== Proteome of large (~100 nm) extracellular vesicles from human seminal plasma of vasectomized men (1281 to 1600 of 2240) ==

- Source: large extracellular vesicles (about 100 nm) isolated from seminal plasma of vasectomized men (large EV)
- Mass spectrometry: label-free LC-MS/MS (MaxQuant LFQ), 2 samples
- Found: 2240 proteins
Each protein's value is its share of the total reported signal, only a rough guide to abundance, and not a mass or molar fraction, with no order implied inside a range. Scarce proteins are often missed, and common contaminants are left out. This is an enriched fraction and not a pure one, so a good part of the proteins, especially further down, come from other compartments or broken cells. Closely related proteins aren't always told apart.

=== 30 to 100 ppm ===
AKT1S1 (Proline-rich AKT1 substrate 1) [Q96B36]: known location: cytoplasm and cytosol; ALPL (Alkaline phosphatase, tissue-nonspecific isozyme) [P05186]: known location: cell membrane and extracellular vesicle membrane; AMD1 (S-adenosylmethionine decarboxylase proenzyme) [P17707]; ANTXR2 (Anthrax toxin receptor 2) [P58335]: known location: cell membrane and endoplasmic reticulum; ARF4 (ADP-ribosylation factor 4) [P18085]: known location: Golgi and membrane; ARFGEF2 (Brefeldin A-inhibited guanine nucleotide-exchange protein 2) [Q9Y6D5]: known location: cytoplasm and membrane; ARFGEF3 (Brefeldin A-inhibited guanine nucleotide-exchange protein 3) [Q5TH69]: known location: cytoplasm and cytoplasmic vesicle; ARHGEF37 (Rho guanine nucleotide exchange factor 37) [A1IGU5]; ATG5 (Autophagy protein 5) [Q9H1Y0]: known location: cytoplasm and preautophagosomal structure membrane; ATP8B1 (Phospholipid-transporting ATPase IC) [O43520]: known location: cell membrane and apical cell membrane; BABAM1 (BRISC and BRCA1-A complex member 1) [Q9NWV8]: known location: cytoplasm and nucleus; BID (BH3-interacting domain death agonist) [P55957]: known location: cytoplasm and mitochondrion; BSG (Basigin) [P35613]: known location: melanosome and cell membrane; C11orf52 (Uncharacterized protein C11orf52) [Q96A22]; CA4 (Carbonic anhydrase 4) [P22748]: known location: cell membrane; CAB39 (Calcium-binding protein 39) [Q9Y376]: known location: cytoplasm; CAPN7 (Calpain-7) [Q9Y6W3]: known location: nucleus; CCN3 (CCN family member 3) [P48745]: known location: secreted and cytoplasm; CERT1 (Ceramide transfer protein) [Q9Y5P4]: known location: cytoplasm and Golgi; CIAO2B (Cytosolic iron-sulfur assembly component 2B) [Q9Y3D0]: known location: nucleus and cytoplasm; CIAPIN1 (Anamorsin) [Q6FI81]: known location: cytoplasm and nucleus; CIRBP (Cold-inducible RNA-binding protein) [Q14011]: known location: nucleus and nucleoplasm; CLTB (Clathrin light chain B) [P09497]: known location: cytoplasmic vesicle membrane and membrane; COPE (Coatomer subunit epsilon) [O14579]: known location: cytoplasm and Golgi.
COPS6 (COP9 signalosome complex subunit 6) [Q7L5N1]: known location: nucleus and cytoplasm; CSRP2 (Cysteine and glycine-rich protein 2) [Q16527]: known location: nucleus; CTSH (Pro-cathepsin H) [P09668]: known location: lysosome; DCAF11 (DDB1- and CUL4-associated factor 11) [Q8TEB1]; DIAPH1 (Protein diaphanous homolog 1) [O60610]: known location: cell membrane and cell projection; EDF1 (Endothelial differentiation-related factor 1) [O60869]: known location: cytoplasm and nucleus; EIF2A (Eukaryotic translation initiation factor 2A) [Q9BY44]; EIF5B (Eukaryotic translation initiation factor 5B) [O60841]: known location: cytoplasm; ERH (Enhancer of rudimentary homolog) [P84090]: known location: nucleus; FAU (Ubiquitin-like FUBI-ribosomal protein eS30 fusion protein) [P62861]: known location: cytoplasm and nucleus; FBLN2 (Fibulin-2) [P98095]: known location: secreted and extracellular space; FBP2 (Fructose-1,6-bisphosphatase isozyme 2) [O00757]: known location: cell junction and cytoplasm; FBXO2 (F-box only protein 2) [Q9UK22]: known location: cytoplasm and microsome membrane; FN3K (Fructosamine-3-kinase) [Q9H479]; GLRX3 (Glutaredoxin-3) [O76003]: known location: cytoplasm and cytosol; GNAI1 (Guanine nucleotide-binding protein G(i) subunit alpha-1) [P63096]: known location: nucleus and cytoplasm; GNB4 (Guanine nucleotide-binding protein subunit beta-4) [Q9HAV0]; GNL1 (Guanine nucleotide-binding protein-like 1) [P36915]; GOLPH3 (Golgi phosphoprotein 3) [Q9H4A6]: known location: Golgi and mitochondrion; GSK3B (Glycogen synthase kinase-3 beta) [P49841]: known location: cytoplasm and nucleus; GSTM3 (Glutathione S-transferase Mu 3) [P21266]: known location: cytoplasm; GSTT2B/GSTT2 (Glutathione S-transferase theta-2B) [P0CG30]: known location: cytoplasm and cytosol; GYG1 (Glycogenin-1) [P46976]: known location: cytoplasm and nucleus; H2AC14/H2AC12/H2AJ/… (Histone H2A type 1-J) [Q99878]: known location: nucleus and chromosome.
IDE (Insulin-degrading enzyme) [P14735]: known location: cytoplasm and cytosol; IMPACT (Protein IMPACT) [Q9P2X3]: known location: cytoplasm; IPO7 (Importin-7) [O95373]: known location: cytoplasm and nucleus; ITM2B (Integral membrane protein 2B) [Q9Y287]: known location: Golgi and cell membrane; ITPK1 (Inositol-tetrakisphosphate 1-kinase) [Q13572]; KBTBD11 (Kelch repeat and BTB domain-containing protein 11) [O94819]; LAMA5 (Laminin subunit alpha-5) [O15230]: known location: secreted and extracellular space; LCMT1 (Leucine carboxyl methyltransferase 1) [Q9UIC8]; LFNG (Beta-1,3-N-acetylglucosaminyltransferase lunatic fringe) [Q8NES3]: known location: Golgi; LIFR (Leukemia inhibitory factor receptor) [P42702]: known location: cell membrane and secreted; LSR (Lipolysis-stimulated lipoprotein receptor) [Q86X29]: known location: cell membrane and cell junction; MARS1 (Methionine--tRNA ligase, cytoplasmic) [P56192]: known location: cytoplasm and cytosol; METTL26 (Methyltransferase-like 26) [Q96S19]; MGAM (Maltase-glucoamylase) [O43451]: known location: apical cell membrane; MSRA (Mitochondrial peptide methionine sulfoxide reductase) [Q9UJ68]: known location: mitochondrion and cytoplasm; MYO1B (Unconventional myosin-Ib) [O43795]; NEU1 (Sialidase-1) [Q99519]: known location: lysosome and cell membrane; NGLY1 (Peptide-N(4)-(N-acetyl-beta-glucosaminyl)asparagine amidase) [Q96IV0]: known location: cytoplasm; NQO1 (NAD(P)H dehydrogenase [quinone] 1) [P15559]: known location: cytoplasm and cytosol; NTAN1 (Protein N-terminal asparagine amidohydrolase) [Q96AB6]: known location: cytoplasm; NTPCR (Cancer-related nucleoside-triphosphatase) [Q9BSD7]; NUDT14 (Uridine diphosphate glucose pyrophosphatase NUDT14) [O95848]: known location: cytoplasm; OSBPL9 (Oxysterol-binding protein-related protein 9) [Q96SU4]: known location: late endosome membrane and Golgi; PDE11A (Dual 3',5'-cyclic-AMP and -GMP phosphodiesterase 11A) [Q9HCR9]: known location: cytoplasm and cytosol.
PDLIM1 (PDZ and LIM domain protein 1) [O00151]: known location: cytoplasm and cytoskeleton; PDPK1 (3-phosphoinositide-dependent protein kinase 1) [O15530]: known location: cytoplasm and nucleus; PEX19 (Peroxisomal biogenesis factor 19) [P40855]: known location: cytoplasm and peroxisome; PICK1 (PRKCA-binding protein) [Q9NRD5]: known location: cytoplasm and perinuclear region; PLA2G7 (Platelet-activating factor acetylhydrolase) [Q13093]: known location: secreted and extracellular space; PLCB1 (1-phosphatidylinositol 4,5-bisphosphate phosphodiesterase beta-1) [Q9NQ66]: known location: nucleus and cytoplasm; PLEC (Plectin) [Q15149]: known location: cytoplasm and cytoskeleton; PNP (Purine nucleoside phosphorylase) [P00491]: known location: cytoplasm; PPID (Peptidyl-prolyl cis-trans isomerase D) [Q08752]: known location: cytoplasm and nucleus; PPP1CA/PPP1CC (Serine/threonine-protein phosphatase PP1-alpha catalytic subunit) [P62136]: known location: cytoplasm and nucleus; PPP1R1B (Protein phosphatase 1 regulatory subunit 1B) [Q9UD71]: known location: cytoplasm; PPP2CB (Serine/threonine-protein phosphatase 2A catalytic subunit beta isoform) [P62714]: known location: cytoplasm and nucleus; PPP2R5D (Serine/threonine-protein phosphatase 2A 56 kDa regulatory subunit delta isoform) [Q14738]: known location: cytoplasm and nucleus; PPP6C (Serine/threonine-protein phosphatase 6 catalytic subunit) [O00743]: known location: mitochondrion and cytoplasm; PPP6R2 (Protein phosphatase 6 regulatory subunit 2) [A0A0A0MSJ8]; PRKCI (Protein kinase C iota type) [P41743]: known location: cytoplasm and membrane; PSMB10 (Proteasome subunit beta type-10) [P40306]: known location: cytoplasm and nucleus; PSMD1 (26S proteasome non-ATPase regulatory subunit 1) [Q99460]; RAB22A (Ras-related protein Rab-22A) [Q9UL26]: known location: endosome membrane and cell membrane; RAB3IP (Rab-3A-interacting protein) [Q96QF0]: known location: cytoplasm and nucleus; RAD23A (UV excision repair protein RAD23 homolog A) [P54725]: known location: nucleus; RALA (Ras-related protein Ral-A) [P11233]: known location: cell membrane and cleavage furrow; RCAN3 (Calcipressin-3) [Q9UKA8]; REPS1 (RalBP1-associated Eps domain-containing protein 1) [Q96D71]: known location: membrane and clathrin-coated pit.
RHOQ (Rho-related GTP-binding protein RhoQ) [P17081]: known location: cytoplasm and cell membrane; RNF114 (E3 ubiquitin-protein ligase RNF114) [Q9Y508]: known location: cytoplasm and nucleus; RO60 (RNA-binding protein RO60) [P10155]: known location: cytoplasm; RPL10A (Large ribosomal subunit protein uL1) [P62906]: known location: cytoplasm; RPL15 (Large ribosomal subunit protein eL15) [P61313]: known location: cytoplasm; RPL31 (Large ribosomal subunit protein eL31) [P62899]: known location: cytoplasm; RPL36 (Large ribosomal subunit protein eL36) [Q9Y3U8]: known location: cytoplasm and cytosol; RPLP0P6/RPLP0 (Putative ribosomal protein uL10-like) [Q8NHW5]; RPS24 (Small ribosomal subunit protein eS24) [P62847]: known location: cytoplasm and nucleus; RUVBL1 (RuvB-like 1) [Q9Y265]: known location: nucleus and nucleoplasm; SBDS (Ribosome maturation protein SBDS) [Q9Y3A5]: known location: cytoplasm and nucleus; SCIN (Scinderin) [Q9Y6U3]: known location: cytoplasm and cytoskeleton; SCYL1 (N-terminal kinase-like protein) [Q96KG9]: known location: cytoplasm and cytoskeleton; SEC23B (Protein transport protein Sec23B) [Q15437]: known location: cytoplasmic vesicle and copii-coated vesicle membrane; SHMT1 (Serine hydroxymethyltransferase, cytosolic) [P34896]: known location: cytoplasm; SHROOM1 (Protein Shroom1) [Q2M3G4]: known location: cytoplasm and cytoskeleton; SHROOM2 (Protein Shroom2) [Q13796]: known location: apical cell membrane and cell junction; SLC3A2 (Amino acid transporter heavy chain SLC3A2) [P08195]: known location: apical cell membrane and cell membrane; SMPD1 (Sphingomyelin phosphodiesterase) [P17405]: known location: lysosome and lipid droplet; SNCA (Alpha-synuclein) [P37840]: known location: cytoplasm and membrane; SPTBN1 (Spectrin beta chain, non-erythrocytic 1) [Q01082]: known location: cytoplasm and cytoskeleton; SRP9 (Signal recognition particle 9 kDa protein) [P49458]: known location: cytoplasm; SSH3 (Protein phosphatase Slingshot homolog 3) [Q8TE77]: known location: cytoplasm and cytoskeleton; STK25 (Serine/threonine-protein kinase 25) [O00506]: known location: cytoplasm and Golgi.
STK38L (Serine/threonine-protein kinase 38-like) [Q9Y2H1]: known location: cytoplasm and cytoskeleton; SYNE2 (Nesprin-2) [Q8WXH0]: known location: nucleus and sarcoplasmic reticulum membrane; TAB1 (TGF-beta-activated kinase 1 and MAP3K7-binding protein 1) [Q15750]: known location: cytoplasm and cytosol; TBC1D10A (TBC1 domain family member 10A) [Q9BXI6]: known location: cell projection and microvillus; TBC1D15 (TBC1 domain family member 15) [Q8TC07]: known location: cytoplasm; TBCC (Tubulin-specific chaperone C) [Q15814]: known location: cytoplasm; THSD4 (Thrombospondin type-1 domain-containing protein 4) [Q6ZMP0]: known location: secreted and extracellular space; TIPRL (TIP41-like protein) [O75663]: known location: cytoplasm; TMED10 (Transmembrane emp24 domain-containing protein 10) [P49755]: known location: endoplasmic reticulum and Golgi; TRAFD1 (TRAF-type zinc finger domain-containing protein 1) [O14545]; TSC22D4 (TSC22 domain family protein 4) [Q9Y3Q8]: known location: nucleus and cytoplasm; TTC9C (Tetratricopeptide repeat protein 9C) [Q8N5M4]; UBA7 (Ubiquitin-like modifier-activating enzyme 7) [P41226]: known location: cytoplasm and nucleus; UBE2O ((E3-independent) E2 ubiquitin-conjugating enzyme) [Q9C0C9]: known location: cytoplasm and nucleus; UBE3A (Ubiquitin-protein ligase E3A) [Q05086]: known location: cytoplasm and nucleus; UBQLN2 (Ubiquilin-2) [Q9UHD9]: known location: cytoplasm and nucleus; UCHL5 (Ubiquitin carboxyl-terminal hydrolase isozyme L5) [Q9Y5K5]: known location: cytoplasm and nucleus; VPS37A (Vacuolar protein sorting-associated protein 37A) [Q8NEZ2]: known location: late endosome membrane and nucleus; XPO7 (Exportin-7) [Q9UIA9]: known location: cytoplasm and nucleus; YBX1 (Y-box-binding protein 1) [P67809]: known location: cytoplasm and nucleus; YES1 (Tyrosine-protein kinase Yes) [P07947]: known location: cell membrane and cytoplasm; ZNF330 (Zinc finger protein 330) [Q9Y3S2]: known location: nucleus and nucleolus; ZPR1 (Zinc finger protein ZPR1) [O75312]: known location: nucleus and nucleolus.

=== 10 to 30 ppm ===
AARSD1 (Alanyl-tRNA editing protein Aarsd1) [Q9BTE6]: known location: cytoplasm; ABCF1 (ATP-binding cassette sub-family F member 1) [Q8NE71]: known location: cytoplasm and nucleus; ABCF3 (ATP-binding cassette sub-family F member 3) [Q9NUQ8]; ABHD17C (Alpha/beta hydrolase domain-containing protein 17C) [Q6PCB6]: known location: recycling endosome membrane and cell projection; ABRAXAS2 (BRISC complex subunit Abraxas 2) [Q15018]: known location: cytoplasm and nucleus; ACSS2 (Acetyl-coenzyme A synthetase, cytoplasmic) [Q9NR19]: known location: cytoplasm and cytosol; ADPRS (ADP-ribosylhydrolase ARH3) [Q9NX46]: known location: nucleus and cytoplasm; ADSL (Adenylosuccinate lyase) [P30566]; AGR2 (Anterior gradient protein 2 homolog) [O95994]: known location: secreted and endoplasmic reticulum; AIMP2 (Aminoacyl tRNA synthase complex-interacting multifunctional protein 2) [Q13155]: known location: cytoplasm and cytosol; AKAP10 (A-kinase anchor protein 10, mitochondrial) [O43572]: known location: mitochondrion and membrane; AMOTL1 (Angiomotin-like protein 1) [Q8IY63]: known location: cell junction and tight junction; ANKS1A (Ankyrin repeat and SAM domain-containing protein 1A) [Q92625]: known location: cytoplasm and cell projection; ANXA13 (Annexin A13) [P27216]: known location: apical cell membrane and cell membrane; AP1S1 (AP-1 complex subunit sigma-1A) [P61966]: known location: Golgi and cytoplasmic vesicle membrane; AP3B1 (AP-3 complex subunit beta-1) [O00203]: known location: cytoplasmic vesicle and clathrin-coated vesicle membrane; APLP2 (Amyloid beta precursor like protein 2) [Q06481]: known location: cell membrane and nucleus; APOE (Apolipoprotein E) [P02649]: known location: secreted and extracellular space; ARHGAP35 (Rho GTPase-activating protein 35) [Q9NRY4]: known location: cytoplasm and cytoskeleton; ARL8B/ARL8A (ADP-ribosylation factor-like protein 8B) [Q9NVJ2]: known location: late endosome membrane and lysosome; ATE1 (Arginyl-tRNA--protein transferase 1) [O95260]: known location: nucleus and cytoplasm; ATXN10 (Ataxin-10) [Q9UBB4]: known location: cytoplasm and perinuclear region.
ATXN3 (Ataxin-3) [P54252]: known location: nucleus and lysosome; BCL10 (B-cell lymphoma/leukemia 10) [O95999]: known location: cytoplasm and perinuclear region; BDH2 (Dehydrogenase/reductase SDR family member 6) [Q9BUT1]: known location: cytoplasm; BTF3L4 (Transcription factor BTF3 homolog 4) [Q96K17]; C1orf50 (Uncharacterized protein C1orf50) [Q9BV19]; CAB39L (Calcium-binding protein 39-like) [Q9H9S4]; CALD1 (Caldesmon) [Q05682]: known location: cytoplasm and cytoskeleton; CANT1 (Soluble calcium-activated nucleotidase 1) [Q8WVQ1]: known location: endoplasmic reticulum and Golgi; CASP6 (Caspase-6) [P55212]: known location: cytoplasm and nucleus; CC2D1B (Coiled-coil and C2 domain-containing protein 1B) [Q5T0F9]: known location: nucleus; CCDC50 (Coiled-coil domain-containing protein 50) [Q8IVM0]: known location: cytoplasm; CD63 (CD63 antigen) [P08962]: known location: cell membrane and lysosome; CDH1 (Cadherin-1) [P12830]: known location: cell junction and adherens junction; CIAO3 (Cytosolic iron-sulfur assembly component 3) [Q9H6Q4]; COBL (Protein cordon-bleu) [O75128]: known location: cell membrane and cytoplasm; COBLL1 (Cordon-bleu protein-like 1) [Q53SF7]; COMMD8 (COMM domain-containing protein 8) [Q9NX08]: known location: cytoplasm and nucleus; COMMD9 (COMM domain-containing protein 9) [Q9P000]: known location: nucleus and cytoplasmic vesicle; COPS2 (COP9 signalosome complex subunit 2) [P61201]: known location: cytoplasm and nucleus; COPZ1 (Coatomer subunit zeta-1) [P61923]: known location: cytoplasm and Golgi; CUL4A (Cullin-4A) [Q13619]; DAP (Death-associated protein 1) [P51397].
DENND4C (DENN domain-containing protein 4C) [Q5VZ89]: known location: cytoplasmic vesicle membrane and cell membrane; DHX29 (ATP-dependent RNA helicase DHX29) [Q7Z478]: known location: cytoplasm; DIP2B (Disco-interacting protein 2 homolog B) [Q9P265]: known location: cell projection and dendrite; DTYMK (Thymidylate kinase) [P23919]; EEF1E1 (Eukaryotic translation elongation factor 1 epsilon-1) [O43324]: known location: cytoplasm and cytosol; EEF2K (Eukaryotic elongation factor 2 kinase) [O00418]; EIF2AK2 (Interferon-induced, double-stranded RNA-activated protein kinase) [P19525]: known location: cytoplasm and nucleus; EIF3C/EIF3CL (Eukaryotic translation initiation factor 3 subunit C) [Q99613]: known location: cytoplasm; EIF3H (Eukaryotic translation initiation factor 3 subunit H) [O15372]: known location: cytoplasm; ELAPOR1 (Endosome/lysosome-associated apoptosis and autophagy regulator 1) [Q6UXG2]: known location: cell membrane and late endosome membrane; ELSPBP1 (Epididymal sperm-binding protein 1) [Q96BH3]: known location: secreted; ENTPD3 (Ectonucleoside triphosphate diphosphohydrolase 3) [O75355]: known location: cell membrane; EPS15L1 (Epidermal growth factor receptor substrate 15-like 1) [Q9UBC2]: known location: cell membrane and nucleus; EXOC2 (Exocyst complex component 2) [Q96KP1]: known location: midbody and midbody ring; EXOC6B (Exocyst complex component 6B) [Q9Y2D4]; FAM120A (Constitutive coactivator of PPAR-gamma-like protein 1) [Q9NZB2]: known location: cytoplasm and cell membrane; FARSA (Phenylalanine--tRNA ligase alpha subunit) [Q9Y285]: known location: cytoplasm; FOLR1 (Folate receptor alpha) [P15328]: known location: cell membrane and apical cell membrane; FSTL1 (Follistatin-related protein 1) [Q12841]: known location: secreted; GABARAP (Gamma-aminobutyric acid receptor-associated protein) [O95166]: known location: cytoplasmic vesicle and autophagosome membrane; GATD1 (Glutamine amidotransferase-like class 1 domain-containing protein 1) [Q8NB37]: known location: secreted and early endosome; GCLM (Glutamate--cysteine ligase regulatory subunit) [P48507].
GCNT2 (N-acetyllactosaminide beta-1,6-N-acetylglucosaminyl-transferase) [Q8N0V5]: known location: Golgi; GET3 (ATPase GET3) [O43681]: known location: cytoplasm and endoplasmic reticulum; GIT1 (ARF GTPase-activating protein GIT1) [Q9Y2X7]: known location: cytoplasm and synapse; GNE (Bifunctional UDP-N-acetylglucosamine 2-epimerase/N-acetylmannosamine kinase) [Q9Y223]: known location: cytoplasm and cytosol; GSK3A (Glycogen synthase kinase-3 alpha) [P49840]; GSTM1 (Glutathione S-transferase Mu 1) [P09488]: known location: cytoplasm; IAH1 (Isoamyl acetate-hydrolyzing esterase 1 homolog) [Q2TAA2]; IFI35 (Interferon-induced 35 kDa protein) [P80217]: known location: cytoplasm and nucleus; IGLC3/IGLC2/IGLC1/… (Immunoglobulin lambda constant 3) [P0DOY3]: known location: secreted and cell membrane; INF2 (Inverted formin-2) [Q27J81]: known location: cytoplasm and perinuclear region; IPO5 (Importin-5) [O00410]: known location: cytoplasm and nucleus; LAMC1 (Laminin subunit gamma-1) [P11047]: known location: secreted and extracellular space; LANCL1 (Glutathione S-transferase LANCL1) [O43813]: known location: cytoplasm and cell membrane; LANCL2 (LanC-like protein 2) [Q9NS86]: known location: nucleus and cytoplasm; LARP1 (La-related protein 1) [Q6PKG0]: known location: cytoplasm and cytoplasmic granule; LIMD1 (LIM domain-containing protein 1) [Q9UGP4]: known location: cytoplasm and nucleus; LMAN1 (Protein ERGIC-53) [P49257]: known location: endoplasmic reticulum and Golgi; LRRC40 (Leucine-rich repeat-containing protein 40) [Q9H9A6]; LSS (Lanosterol synthase) [P48449]: known location: endoplasmic reticulum; MBP (Myelin basic protein) [P02686]: known location: myelin membrane and nucleus; MCF2L (Guanine nucleotide exchange factor DBS) [O15068]: known location: cytoplasm and cell membrane; MICALL1 (MICAL-like protein 1) [Q8N3F8]: known location: recycling endosome membrane and late endosome membrane.
MMP2 (72 kDa type IV collagenase) [P08253]: known location: secreted and extracellular space; MPO (Myeloperoxidase) [P05164]: known location: lysosome; MT1G (Metallothionein) [H3BSS0]; MVP (Major vault protein) [Q14764]: known location: cytoplasm and nucleus; MYO1D (Unconventional myosin-Id) [O94832]: known location: cytoplasm and perikaryon; NFKB1 (Nuclear factor NF-kappa-B p105 subunit) [P19838]: known location: cytoplasm and nucleus; NISCH (Nischarin) [Q9Y2I1]: known location: cell membrane and cytoplasm; NPLOC4 (Nuclear protein localization protein 4 homolog) [Q8TAT6]: known location: cytoplasm and cytosol; NUCB1 (Nucleobindin-1) [Q02818]: known location: Golgi and cytoplasm; NUDT11/NUDT10 (Diphosphoinositol polyphosphate phosphohydrolase 3-beta) [Q96G61]: known location: cytoplasm; OGA (Protein O-GlcNAcase) [O60502]: known location: nucleus and cytoplasm; OPHN1 (Oligophrenin-1) [O60890]: known location: postsynapse and presynapse; OTULIN (Ubiquitin thioesterase otulin) [Q96BN8]: known location: cytoplasm; OXR1 (Oxidation resistance protein 1) [Q8N573]: known location: mitochondrion; PACS1 (Phosphofurin acidic cluster sorting protein 1) [Q6VY07]: known location: Golgi; PANK4 (4'-phosphopantetheine phosphatase) [Q9NVE7]: known location: cytoplasm; PCBD2 (Pterin-4-alpha-carbinolamine dehydratase 2) [Q9H0N5]; PDCD6 (Programmed cell death protein 6) [O75340]: known location: endoplasmic reticulum and cytoplasmic vesicle; PEBP4 (Phosphatidylethanolamine-binding protein 4) [Q96S96]: known location: secreted; PFKM (ATP-dependent 6-phosphofructokinase, muscle type) [P08237]: known location: cytoplasm; PFKP (ATP-dependent 6-phosphofructokinase, platelet type) [Q01813]: known location: cytoplasm; PGGT1B (Geranylgeranyl transferase type-1 subunit beta) [P53609].
PIN4 (Peptidyl-prolyl cis-trans isomerase NIMA-interacting 4) [Q9Y237]: known location: nucleus and nucleolus; PLA1A (Phospholipase A1 member A) [Q53H76]: known location: secreted; PLCB3 (1-phosphatidylinositol 4,5-bisphosphate phosphodiesterase beta-3) [Q01970]: known location: cytoplasm and membrane; PPP2R5E (Serine/threonine-protein phosphatase 2A 56 kDa regulatory subunit epsilon isoform) [Q16537]: known location: cytoplasm; PPT1 (Palmitoyl-protein thioesterase 1) [P50897]: known location: lysosome and secreted; PREPL (Prolyl endopeptidase-like) [Q4J6C6]: known location: cytoplasm and cytosol; PRKAB1/PRKAB2 (5'-AMP-activated protein kinase subunit beta-1) [Q9Y478]; PRKD1 (Serine/threonine-protein kinase D1) [Q15139]: known location: cytoplasm and cell membrane; PRR15L (Proline-rich protein 15-like protein) [Q9BU68]; PSPH (Phosphoserine phosphatase) [P78330]: known location: cytoplasm and cytosol; PTPN9 (Tyrosine-protein phosphatase non-receptor type 9) [P43378]: known location: cytoplasm; PTPRF (Receptor-type tyrosine-protein phosphatase F) [P10586]: known location: membrane; PUDP (Pseudouridine-5'-phosphatase) [Q08623]; PURB (Transcriptional regulator protein Pur-beta) [Q96QR8]: known location: nucleus; PYGL (Glycogen phosphorylase, liver form) [P06737]: known location: cytoplasm and cytosol; RAB9A (Ras-related protein Rab-9A) [P51151]: known location: cell membrane and endoplasmic reticulum; RABEP2 (Rab GTPase-binding effector protein 2) [Q9H5N1]: known location: cytoplasm and early endosome; RAF1 (RAF proto-oncogene serine/threonine-protein kinase) [P04049]: known location: cytoplasm and cell membrane; RALGAPB (Ral GTPase-activating protein subunit beta) [Q86X10]; RAP1GAP (Rap1 GTPase-activating protein 1) [P47736]: known location: Golgi; RAP1GDS1 (Rap1 GTPase-GDP dissociation stimulator 1) [P52306]: known location: cytoplasm and cytosol; RAP2B (Ras-related protein Rap-2b) [P61225]: known location: recycling endosome membrane.
RBBP7 (Histone-binding protein RBBP7) [Q16576]: known location: nucleus; RIC8A (Chaperone Ric-8A) [Q9NPQ8]: known location: cytoplasm and cell cortex; RNF31 (E3 ubiquitin-protein ligase RNF31) [Q96EP0]: known location: cytoplasm; RPS15A (Small ribosomal subunit protein uS8) [P62244]: known location: cytoplasm and nucleus; RTRAF (RNA transcription, translation and transport factor protein) [Q9Y224]: known location: nucleus and cytoplasm; S100A12 (Protein S100-A12) [P80511]: known location: secreted and cytoplasm; SBF1 (Myotubularin-related protein 5) [O95248]: known location: cytoplasm and perinuclear region; SCARB1 (Scavenger receptor class B member 1) [Q8WTV0]: known location: cell membrane and membrane; SCOC (Short coiled-coil protein) [Q9UIL1]: known location: Golgi and cytoplasm; SEC22B (Vesicle-trafficking protein SEC22b) [O75396]: known location: endoplasmic reticulum and Golgi; SEC23IP (SEC23-interacting protein) [Q9Y6Y8]: known location: cytoplasmic vesicle and copii-coated vesicle membrane; SEPHS2 (Selenide, water dikinase 2) [Q99611]; SEPTIN9 (Septin-9) [Q9UHD8]: known location: cytoplasm and cytoskeleton; SERBP1 (SERPINE1 mRNA-binding protein 1) [Q8NC51]: known location: cytoplasm and nucleus; SGTB (Small glutamine-rich tetratricopeptide repeat-containing protein beta) [Q96EQ0]; SH3BP4 (SH3 domain-binding protein 4) [Q9P0V3]: known location: membrane and clathrin-coated pit; SHPK (Sedoheptulokinase) [Q9UHJ6]: known location: cytoplasm; SLC1A5 (Neutral amino acid transporter B(0)) [Q15758]: known location: cell membrane and melanosome; SLC44A4 (Choline transporter-like protein 4) [Q53GD3]: known location: membrane and apical cell membrane; SMAD2 (Mothers against decapentaplegic homolog 2) [Q15796]: known location: cytoplasm and nucleus; SNX3 (Sorting nexin-3) [O60493]: known location: early endosome and cytoplasmic vesicle; SRA1 (Steroid receptor RNA activator 1) [Q9HD15]: known location: nucleus and cytoplasm.
SRP68 (Signal recognition particle subunit SRP68) [Q9UHB9]: known location: cytoplasm and nucleus; STON1 (Stonin-1) [Q9Y6Q2]: known location: cytoplasm and membrane; SYT17 (Synaptotagmin-17) [Q9BSW7]: known location: membrane; TACSTD2 (Tumor-associated calcium signal transducer 2) [P09758]: known location: membrane; TFCP2 (Alpha-globin transcription factor CP2) [Q12800]: known location: nucleus; TOMM34 (Mitochondrial import receptor subunit TOM34) [Q15785]: known location: cytoplasm and mitochondrion; TRADD (Tumor necrosis factor receptor type 1-associated DEATH domain protein) [Q15628]: known location: nucleus and cytoplasm; TRIM21 (E3 ubiquitin-protein ligase TRIM21) [P19474]: known location: cytoplasm and cytoplasmic vesicle; TSC1 (Hamartin) [Q92574]: known location: lysosome and cytoplasm; TSC22D3 (TSC22 domain family member 3) [D6RDZ7]; TTYH3 (Protein tweety homolog 3) [Q9C0H2]: known location: cell membrane; UBR4 (E3 ubiquitin-protein ligase UBR4) [Q5T4S7]: known location: cytoplasm and cytoskeleton; USP47 (Ubiquitin carboxyl-terminal hydrolase 47) [Q96K76]: known location: cytoplasm; USP7 (Ubiquitin carboxyl-terminal hydrolase 7) [Q93009]: known location: nucleus and cytoplasm; USP9X/USP9Y (Ubiquitin carboxyl-terminal hydrolase 9X) [Q93008]: known location: cytoplasm and cytosol; VARS1 (Valine--tRNA ligase) [P26640]; VPS26A (Vacuolar protein sorting-associated protein 26A) [O75436]: known location: cytoplasm and endosome membrane; VWA5B2 (von Willebrand factor A domain-containing protein 5B2) [Q8N398]; WDR77 (Methylosome protein WDR77) [Q9BQA1]: known location: nucleus and cytoplasm; ZFAND2B (AN1-type zinc finger protein 2B) [Q8WV99]: known location: endoplasmic reticulum; ZFYVE19 (Abscission/NoCut checkpoint regulator) [Q96K21]: known location: cytoplasm and cytoskeleton; ZG16B (Pancreatic adenocarcinoma up-regulated factor) [Q96DA0]: known location: secreted and cytoplasm.
ZNF428 (Zinc finger protein 428) [Q96B54].